**Proteins in small extracellular vesicles from Zika virus-infected human JEG-3 choriocarcinoma cells (rows 1–203 of 1627)**

JEG-3 choriocarcinoma cells, a model of placental trophoblast, were infected with the Asian-lineage Zika virus strain PRVABC59 at a multiplicity of infection of 10 and kept in serum-free medium. Small extracellular vesicles were isolated from the conditioned medium at 48 hours after infection using a commercial kit. Zika virus is a mosquito-borne flavivirus that can cross the placenta and cause congenital brain malformations.

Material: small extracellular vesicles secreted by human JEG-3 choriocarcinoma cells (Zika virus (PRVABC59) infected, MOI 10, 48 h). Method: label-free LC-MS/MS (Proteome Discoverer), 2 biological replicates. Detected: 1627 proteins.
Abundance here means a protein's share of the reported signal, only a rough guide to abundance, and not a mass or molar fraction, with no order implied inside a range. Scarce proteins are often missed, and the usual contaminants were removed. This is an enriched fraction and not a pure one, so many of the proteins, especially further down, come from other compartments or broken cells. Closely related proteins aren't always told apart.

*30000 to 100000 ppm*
* ENO1 (Alpha-enolase)
* GAPDH (Glyceraldehyde-3-phosphate dehydrogenase)

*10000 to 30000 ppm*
* ACTB (Actin, cytoplasmic 1)
* ALDOA (Fructose-bisphosphate aldolase A)
* FASN (Fatty acid synthase)
* HSP90AB1 (Heat shock protein HSP 90-beta)
* HSPA5 (Endoplasmic reticulum chaperone BiP)
* HSPA8 (Heat shock cognate 71 kDa protein)
* KRT8 (Keratin, type II cytoskeletal 8)
* LCP1 (Plastin-2)
* PGK1 (Phosphoglycerate kinase 1)
* PSAP (Prosaposin)
* TKT (Transketolase)

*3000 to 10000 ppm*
* ACTN1 (Alpha-actinin-1)
* ACTN4 (Alpha-actinin-4)
* APOE (Apolipoprotein E)
* CAND1 (Cullin-associated NEDD8-dissociated protein 1)
* CDH1 (Cadherin-1)
* CFL1 (Cofilin, non-muscle isoform)
* CPVL (Probable serine carboxypeptidase CPVL)
* CTSL (Procathepsin L)
* CTSV (Cathepsin L2)
* ECM1 (Extracellular matrix protein 1)
* EEF1A1 (Elongation factor 1-alpha)
* EEF2 (Elongation factor 2)
* EIF4A1 (Eukaryotic initiation factor 4A-I)
* EZR (Ezrin)
* FBLN1 (Fibulin-1)
* FLNB (Filamin-B)
* FN1 (Fibronectin)
* FSCN1 (Fascin)
* GDI2 (Rab GDP dissociation inhibitor beta)
* GOT1 (Aspartate aminotransferase, cytoplasmic)
* HNRNPA1 (Helix-destabilizing protein)
* HNRNPK (Heterogeneous nuclear ribonucleoprotein K)
* HSP90AA1 (Heat shock protein HSP 90-alpha)
* HSP90B1 (Endoplasmin)
* HSPA1B (Heat shock 70 kDa protein 1B)
* HSPA4 (Heat shock 70 kDa protein 4)
* IQGAP1 (Ras GTPase-activating-like protein IQGAP1)
* KRT18 (Keratin, type I cytoskeletal 18)
* KRT19 (Keratin, type I cytoskeletal 19)
* LAMA1 (Laminin subunit alpha-1)
* LAMB1 (Laminin subunit beta-1)
* LAMC1 (Laminin subunit gamma-1)
* LDHB (L-lactate dehydrogenase)
* NCL (Nucleolin)
* NME1-NME2 (Nucleoside diphosphate kinase)
* NPM1 (Nucleophosmin)
* P4HB (Protein disulfide-isomerase)
* PDIA3 (Protein disulfide-isomerase A3)
* PDIA6 (Protein disulfide-isomerase A6)
* PGAM1 (Phosphoglycerate mutase 1)
* PKM (Pyruvate kinase PKM)
* PLS3 (Plastin-3)
* PPIA (Peptidyl-prolyl cis-trans isomerase A)
* PPIB (Peptidyl-prolyl cis-trans isomerase)
* PRDX1 (Peroxiredoxin-1)
* QSOX1 (Sulfhydryl oxidase 1)
* RACK1 (Small ribosomal subunit protein RACK1)
* SERPINB9 (Serpin B9)
* SERPING1 (Plasma protease C1 inhibitor)
* SET (Protein SET)
* STC2 (Stanniocalcin-2)
* TFRC (Transferrin receptor protein 1)
* TPI1 (Triosephosphate isomerase)
* TUBA1C (Tubulin alpha chain)
* TUBB4B (Tubulin beta-4B chain)
* VCP (Transitional endoplasmic reticulum ATPase)
* YWHAE (14-3-3 protein epsilon)
* YWHAZ (14-3-3 protein zeta/delta)

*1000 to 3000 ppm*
* AARS1 (Alanine--tRNA ligase)
* ACLY (ATP-citrate synthase)
* ACTC1 (Actin, alpha cardiac muscle 1)
* AGRN (Agrin)
* AHCY (Adenosylhomocysteinase)
* AKR1B1 (Aldo-keto reductase family 1 member B1)
* ALDOC (Fructose-bisphosphate aldolase C)
* ANP32B (Acidic leucine-rich nuclear phosphoprotein 32 family member B)
* APEX1 (DNA repair nuclease/redox regulator APEX1)
* APLP2 (Amyloid beta precursor like protein 2)
* APP (Amyloid-beta precursor protein)
* ATIC (Bifunctional purine biosynthesis protein ATIC)
* B4GALT1 (Beta-1,4-galactosyltransferase 1)
* BASP1 (Brain acid soluble protein 1)
* C1QBP (Complement component 1 Q subcomponent-binding protein, mitochondrial)
* C3 (Complement C3)
* CACYBP (Calcyclin-binding protein)
* CALM3 (Calmodulin-3)
* CALR (Calreticulin)
* CAP1 (Adenylyl cyclase-associated protein 1)
* CAPZA1 (F-actin-capping protein subunit alpha-1)
* CCT2 (T-complex protein 1 subunit beta)
* CCT3 (T-complex protein 1 subunit gamma)
* CCT4 (T-complex protein 1 subunit delta)
* CCT5 (T-complex protein 1 subunit epsilon)
* CCT6A (T-complex protein 1 subunit zeta)
* CCT7 (T-complex protein 1 subunit eta)
* CCT8 (T-complex protein 1 subunit theta)
* CGB3 (Choriogonadotropin subunit beta 3)
* CLIC1 (Chloride intracellular channel protein 1)
* CLIC3 (Chloride intracellular channel protein 3)
* COL4A2 (Collagen alpha-2(IV) chain)
* COL5A1 (Collagen alpha-1(V) chain)
* CORO1C (Coronin-1C)
* CSE1L (Exportin-2)
* CTNNA1 (Catenin alpha-1)
* CTSC (Dipeptidyl peptidase 1)
* CTSD (Cathepsin D)
* DAG1 (Dystroglycan 1)
* DDB1 (DNA damage-binding protein 1)
* DDX39B (Spliceosome RNA helicase DDX39B)
* DSG2 (Desmoglein-2)
* EEF1G (Elongation factor 1-gamma)
* EIF4A3 (Eukaryotic initiation factor 4A-III)
* EIF5A (Eukaryotic translation initiation factor 5A-1)
* FAT2 (Protocadherin Fat 2)
* FBLN2 (Fibulin-2)
* FKBP4 (Peptidyl-prolyl cis-trans isomerase FKBP4)
* FLNA (Filamin-A)
* GANAB (Neutral alpha-glucosidase AB)
* GARS1 (Glycine--tRNA ligase)
* GDF15 (Growth/differentiation factor 15)
* GM2A (Ganglioside GM2 activator)
* GPI (Glucose-6-phosphate isomerase)
* H4C1 (Histone H4)
* HEXB (Beta-hexosaminidase subunit beta)
* HMGCS1 (Hydroxymethylglutaryl-CoA synthase, cytoplasmic)
* HNRNPA2B1 (Heterogeneous nuclear ribonucleoproteins A2/B1)
* HNRNPAB (Heterogeneous nuclear ribonucleoprotein A/B)
* HNRNPC (Heterogeneous nuclear ribonucleoproteins C1/C2)
* HNRNPD (Heterogeneous nuclear ribonucleoprotein D0)
* HSPH1 (Heat shock protein 105 kDa)
* IARS1 (Isoleucyl-tRNA synthetase)
* IPO5 (Importin-5)
* ISM2 (Isthmin-2)
* ISYNA1 (Inositol-3-phosphate synthase 1)
* KPNB1 (Importin subunit beta-1)
* LAMA5 (Laminin subunit alpha-5)
* LMAN2 (Vesicular integral-membrane protein VIP36)
* LMNA (Prelamin-A/C)
* LRP1 (Prolow-density lipoprotein receptor-related protein 1)
* MAN2A1 (Alpha-mannosidase 2)
* MDH1 (Malate dehydrogenase)
* NASP (Nuclear autoantigenic sperm protein)
* NPEPPS (Aminopeptidase)
* NUCB1 (Nucleobindin-1)
* PA2G4 (Proliferation-associated protein 2G4)
* PABPC1 (Polyadenylate-binding protein 1)
* PAICS (Bifunctional phosphoribosylaminoimidazole carboxylase/phosphoribosylaminoimidazole succinocarboxamide synthetase)
* PARK7 (Parkinson disease protein 7)
* PCBP1 (Poly(rC)-binding protein 1)
* PCNA (Proliferating cell nuclear antigen)
* PDCD6IP (Programmed cell death 6-interacting protein)
* PDIA4 (Protein disulfide-isomerase A4)
* PEBP1 (Phosphatidylethanolamine-binding protein 1)
* PGD (6-phosphogluconate dehydrogenase, decarboxylating)
* PLEC (Plectin)
* PNP (Purine nucleoside phosphorylase)
* PPP2R1A (Serine/threonine-protein phosphatase 2A 65 kDa regulatory subunit A alpha isoform)
* PRDX2 (Peroxiredoxin-2)
* PRDX6 (Peroxiredoxin-6)
* PSAT1 (Phosphoserine aminotransferase)
* PSMA6 (Proteasome subunit alpha type-6)
* PSMA7 (Proteasome subunit alpha type-7)
* PTBP1 (Polypyrimidine tract-binding protein 1)
* PTPRF (Receptor-type tyrosine-protein phosphatase F)
* RAN (GTP-binding nuclear protein Ran)
* RPLP0 (Large ribosomal subunit protein uL10)
* RPLP2 (Large ribosomal subunit protein P2)
* S100A11 (Protein S100-A11)
* SARS1 (Seryl-tRNA synthetase)
* SEMA4C (Semaphorin-4C)
* SERBP1 (SERPINE1 mRNA-binding protein 1)
* SERPINF1 (Pigment epithelium-derived factor)
* SF3A3 (Splicing factor 3A subunit 3)
* SND1 (Staphylococcal nuclease domain-containing protein 1)
* ST13 (Hsc70-interacting protein)
* STIP1 (Stress-induced-phosphoprotein 1)
* SYNCRIP (Heterogeneous nuclear ribonucleoprotein Q)
* TAGLN2 (Transgelin-2)
* TALDO1 (Transaldolase)
* TARS1 (Threonine--tRNA ligase 1, cytoplasmic)
* TCP1 (T-complex protein 1 subunit alpha)
* TGFBR3 (Transforming growth factor beta receptor type 3)
* TLN1 (Talin-1)
* TPM1 (Tropomyosin alpha-1 chain)
* TUBB (Tubulin beta chain)
* TXNRD1 (Thioredoxin reductase 1, cytoplasmic)
* UBA1 (Ubiquitin-like modifier-activating enzyme 1)
* UBE2L3 (Ubiquitin-conjugating enzyme E2 L3)
* UGP2 (UTP--glucose-1-phosphate uridylyltransferase)
* VCL (Vinculin)
* WDR1 (WD repeat-containing protein 1)
* XPO1 (Exportin-1)
* YWHAB (14-3-3 protein beta/alpha)
* YWHAQ (14-3-3 protein theta)

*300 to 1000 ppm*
* CLTC (Clathrin heavy chain)
* EEF1B2 (Elongation factor 1-beta)
* MAPRE1 (Microtubule-associated protein RP/EB family member 1)
* PAPOLA (Poly(A) polymerase alpha)
* RPL12 (Large ribosomal subunit protein uL11)
* RPLP1 (Large ribosomal subunit protein P1)

Glycolytic enzymes, HSP70 and HSP90 family chaperones, cytoskeletal proteins and keratins 8 and 18 lead the list, as is typical of exosome-type vesicles. Transferrin receptor and the lysosomal cathepsins L and L2 rank among the more abundant proteins. The search used only a human protein database, so viral proteins carried in these vesicles are not represented.